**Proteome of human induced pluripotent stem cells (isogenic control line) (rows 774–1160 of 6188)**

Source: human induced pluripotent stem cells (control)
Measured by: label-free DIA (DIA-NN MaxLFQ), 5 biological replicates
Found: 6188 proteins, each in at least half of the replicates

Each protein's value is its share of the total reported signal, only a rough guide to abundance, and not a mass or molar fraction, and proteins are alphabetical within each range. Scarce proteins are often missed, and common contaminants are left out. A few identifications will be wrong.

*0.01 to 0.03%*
AAAS [Q9NRG9]; ABCB7 [O75027]; ABHD12 [Q8N2K0]; ACADM [P11310]; ACOT7 [O00154]; ADH5 [P11766]; AGPS [O00116]; AHCYL1 [O43865]; AHSA1 [O95433]; AIMP2 [Q13155]; AK3 [Q9UIJ7]; AKAP12 [Q02952]; AKAP6 [Q13023].
ALDH1A1 [P00352]; ALDH2 [P05091]; ALDH3A2 [P51648]; ALDH4A1 [P30038]; ALDOC [P09972]; ANK3 [Q12955]; ANP32E [Q9BTT0]; AP2A1 [O95782]; AP3D1 [O14617]; APBA3 [O96018]; ARMCX1 [Q9P291]; ARMCX2 [Q7L311]; ARPC1A [Q92747].
ATAD1 [Q8NBU5]; ATL2 [Q8NHH9]; ATP13A1 [Q9HD20]; ATP1B3 [P54709]; ATP5F1D [P30049]; ATP5MG [O75964]; ATP6V1A [P38606]; ATP6V1B2 [P21281]; AUP1 [Q9Y679]; BCLAF1 [Q9NYF8]; BPHL [Q86WA6]; BTF3 [P20290]; BTF3L4 [Q96K17].
BUB3 [O43684]; BZW1 [Q7L1Q6]; CACYBP [Q9HB71]; CAD [P27708]; CAP1 [Q01518]; CAPZB [P47756]; CARHSP1 [Q9Y2V2]; CBS [P35520]; CD81 [P60033]; CDH1 [P12830]; CDH3 [P22223]; CEBPZ [Q03701]; CEP85L [Q5SZL2].
CERS2 [Q96G23]; CISD1 [Q9NZ45]; CLINT1 [Q14677]; CLTA [P09496]; CLUH [O75153]; CMC2 [Q9NRP2]; CNN3 [Q15417]; COA3 [Q9Y2R0]; COA7 [Q96BR5]; COL6A1 [P12109]; COPE [O14579]; COPG1 [Q9Y678]; CORO1C [Q9ULV4].
CPD [O75976]; CPSF6 [Q16630]; CREG1 [O75629]; CRMP1 [Q14194]; CSNK2A2 [P19784]; CSNK2B [P67870]; CTPS1 [P17812]; CTSB [P07858]; CXADR [P78310]; CYB5R3 [P00387]; CYP2S1 [Q96SQ9]; DAG1 [Q14118]; DDX1 [Q92499].
DDX19A [Q9NUU7]; DDX23 [Q9BUQ8]; DDX46 [Q7L014]; DDX6 [P26196]; DNAJA2 [O60884]; DNAJB11 [Q9UBS4]; DPM1 [O60762]; DSG2 [Q14126]; DYNC1H1 [Q14204]; DYNC1LI1 [Q9Y6G9]; ECHS1 [P30084]; ECPAS [Q5VYK3]; EFTUD2 [Q15029].
EIF1AX [P47813]; EIF2S2 [P20042]; EIF3E [P60228]; EIF4H [Q15056]; EMC1 [Q8N766]; EMC10 [Q5UCC4]; ENAH [Q8N8S7]; ENY2 [Q9NPA8]; EPHA1 [P21709]; ERBB2 [P04626]; ERH [P84090]; ERLIN2 [O94905]; ETF1 [P62495].
EXOSC4 [Q9NPD3]; FAF2 [Q96CS3]; FAM98A [Q8NCA5]; FARSA [Q9Y285]; FKBP10 [Q96AY3]; FKBP1A [P62942]; FKBP2 [P26885]; FKBP3 [Q00688]; FKBP8 [Q14318]; FLOT1 [O75955]; FLVCR1 [Q9Y5Y0]; GADD45GIP1 [Q8TAE8]; GALNT7 [Q86SF2].
GCDH [Q92947]; GCN1 [Q92616]; GET3 [O43681]; GFM1 [Q96RP9]; GFPT1 [Q06210]; GLA [P06280]; GLB1 [P16278]; GLRX5 [Q86SX6]; GLS [O94925]; GNAS [P63092]; GNL3 [Q9BVP2]; GOLGA2 [Q08379]; GPAA1 [O43292].
GRHPR [Q9UBQ7]; GRPEL1 [Q9HAV7]; GSR [P00390]; GTF2F1 [P35269]; H1-10 [Q92522]; H2AZ1/H2AZ2 [P0C0S5]; HADH [Q16836]; HCFC1 [P51610]; HDHD5 [Q9BXW7]; HEXIM2 [Q96MH2]; HK2 [P52789]; HLA-H [P01893]; HMGCS1 [Q01581].
HMOX2 [P30519]; HSD17B12 [Q53GQ0]; HSPH1 [Q92598]; IARS1 [P41252]; IDH3B [O43837]; IGF2BP3 [O00425]; ILVBL [A1L0T0]; IPO5 [O00410]; IPO7 [O95373]; IQGAP1 [P46940]; ISOC2 [Q96AB3]; KGD4 [P82909]; LAMC1 [P11047].
LAP3 [P28838]; LARS2 [Q15031]; LMNB2 [Q03252]; LRPAP1 [P30533]; LSG1 [Q9H089]; LSM8 [O95777]; LTA4H [P09960]; LUC7L2 [Q9Y383]; MAGT1 [Q9H0U3]; MAN2A1 [Q16706]; MAN2B1 [O00754]; MAPRE1 [Q15691]; MARCKS [P29966].
MESD [Q14696]; MFN2 [O95140]; MGAT2 [Q10469]; MGST1 [P10620]; MKI67 [P46013]; MPST [P25325]; MRPL14 [Q6P1L8]; MRPL18 [Q9H0U6]; MRPL19 [P49406]; MRPL21 [Q7Z2W9]; MRPL3 [P09001]; MRPL32 [Q9BYC8]; MRPL35 [Q9NZE8].
MRPL38 [Q96DV4]; MRPL4 [Q9BYD3]; MRPL45 [Q9BRJ2]; MRPL50 [Q8N5N7]; MRPL51 [Q4U2R6]; MRPL58 [Q14197]; MRPS11 [P82912]; MRPS16 [Q9Y3D3]; MRPS18A [Q9NVS2]; MRPS26 [Q9BYN8]; MRPS28 [Q9Y2Q9]; MRPS31 [Q92665]; MRPS34 [P82930].
MRPS5 [P82675]; MSH2 [P43246]; MSH6 [P52701]; MTAP [Q13126]; MTHFD1L [Q6UB35]; MTHFD2 [P13995]; MTREX [P42285]; MTTP [P55157]; NAA15 [Q9BXJ9]; NAA50 [Q9GZZ1]; NACA [E9PAV3]; NAT10 [Q9H0A0]; NDUFA6 [P56556].
NDUFB4 [O95168]; NDUFB5 [O43674]; NDUFS1 [P28331]; NDUFS3 [O75489]; NDUFS6 [O75380]; NDUFV2 [P19404]; NECTIN2 [Q92692]; NEU1 [Q99519]; NME1 [P15531]; NOC2L [Q9Y3T9]; NOP2 [P46087]; NPEPPS [P55786]; NPLOC4 [Q8TAT6].
NSDHL [Q15738]; NT5DC2 [Q9H857]; NUMA1 [Q14980]; NUP107 [P57740]; NUP133 [Q8WUM0]; NUP153 [P49790]; NUP205 [Q92621]; NUP210 [Q8TEM1]; NUP50 [Q9UKX7]; NUP88 [Q99567]; NUP98 [P52948]; P4HA1 [P13674]; PABPN1 [Q86U42].
PAFAH1B2 [P68402]; PALS2 [Q9NZW5]; PARK7 [Q99497]; PARP1 [P09874]; PDHX [O00330]; PDK3 [Q15120]; PDS5A [Q29RF7]; PDXDC1 [Q6P996]; PELP1 [Q8IZL8]; PES1 [O00541]; PEX16 [Q9Y5Y5]; PFDN6 [O15212]; PFKP [Q01813].
PLEC [Q15149]; PLS3 [P13797]; PNPT1 [Q8TCS8]; POLDIP2 [Q9Y2S7]; POLDIP3 [Q9BY77]; POTEJ [P0CG39]; PPP2CA [P67775]; PRCP [P42785]; PREB [Q9HCU5]; PRMT5 [O14744]; PRODH [O43272]; PRPF4 [O43172]; PRPF8 [Q6P2Q9].
PRPSAP2 [O60256]; PRRC2A [P48634]; PRRC2C [Q9Y520]; PSAT1 [Q9Y617]; PSMB2 [P49721]; PSMD11 [O00231]; PSMD13 [Q9UNM6]; PSMD14 [O00487]; PSMD4 [P55036]; PSPC1 [Q8WXF1]; PTCD3 [Q96EY7]; PTK7 [Q13308]; PTRH2 [Q9Y3E5].
PWP1 [Q13610]; PXDN [Q92626]; PYCR1 [P32322]; PYCR2 [Q96C36]; QARS1 [P47897]; RAB18 [Q9NP72]; RAB1B [Q9H0U4]; RAB21 [Q9UL25]; RAB2A [P61019]; RAB34 [Q9BZG1]; RAE1 [P78406]; RAVER1 [Q8IY67]; RBM25 [P49756].
RBM26 [Q5T8P6]; RBMX [P38159]; RBPMS2 [Q6ZRY4]; RCC1L [Q96I51]; RDH11 [Q8TC12]; RIF1 [Q5UIP0]; RIOX1 [Q9H6W3]; RO60 [P10155]; RRP12 [Q5JTH9]; RSL1D1 [O76021]; RTRAF [Q9Y224]; RUVBL1 [Q9Y265]; SALL2 [Q9Y467].
SALL4 [Q9UJQ4]; SAMM50 [Q9Y512]; SAP30 [O75446]; SAR1A [Q9NR31]; SART1 [O43290]; SCAMP3 [O14828]; SCD [O00767]; SCP2 [P22307]; SCRIB [Q14160]; SEC13 [P55735]; SEC23A [Q15436]; SEC23B [Q15437]; SEC63 [Q9UGP8].
SEH1L [Q96EE3]; SEPTIN11 [Q9NVA2]; SEPTIN9 [Q9UHD8]; SERPINB9 [P50453]; SF3A1 [Q15459]; SF3A3 [Q12874]; SF3B1 [O75533]; SFN [P31947]; SIN3A [Q96ST3]; SKP1 [P63208]; SLC25A11 [Q02978]; SLC25A24 [Q6NUK1]; SLC29A1 [Q99808].
SLC35A4 [L0R6Q1]; SLC39A10 [Q9ULF5]; SLC5A6 [Q9Y289]; SLC7A3 [Q8WY07]; SMPD4 [Q9NXE4]; SNRPA1 [P09661]; SNRPC [P09234]; SNU13 [P55769]; SPINT1 [O43278]; SPTAN1 [Q13813]; SPTBN1 [Q01082]; SQLE [Q14534]; SRP54 [P61011].
SRPK1 [Q96SB4]; SRPRB [Q9Y5M8]; SRSF2 [Q01130]; SRSF9 [Q13242]; SSB [P05455]; STOM [P27105]; STOML2 [Q9UJZ1]; SUCLA2 [Q9P2R7]; TACO1 [Q9BSH4]; TAGLN [Q01995]; TARS1 [P26639]; TBRG4 [Q969Z0]; TFRC [P02786].
TIAL1 [Q01085]; TIMM9 [Q9Y5J7]; TJP1 [Q07157]; TM9SF3 [Q9HD45]; TMED2 [Q15363]; TMED5 [Q9Y3A6]; TMEM33 [P57088]; TMEM70 [Q9BUB7]; TMX2 [Q9Y320]; TMX3 [Q96JJ7]; TOR1AIP1 [Q5JTV8]; TPM3 [P06753]; TPP2 [P29144].
TRIM71 [Q2Q1W2]; TTLL12 [Q14166]; TXLNA [P40222]; TXN [P10599]; TXNDC12 [O95881]; U2SURP [O15042]; UBA2 [Q9UBT2]; UBE2S [Q16763]; UBE2V1 [Q13404]; UBR4 [Q5T4S7]; UMPS [P11172]; UPF1 [Q92900]; VAMP8 [Q9BV40].
VARS1 [P26640]; VPS35 [Q96QK1]; WDR77 [Q9BQA1]; WDR82 [Q6UXN9]; XPO5 [Q9HAV4]; YARS1 [P54577]; YARS2 [Q9Y2Z4]; YBX1 [P67809]; ZMPSTE24 [O75844]; ZNF207 [O43670].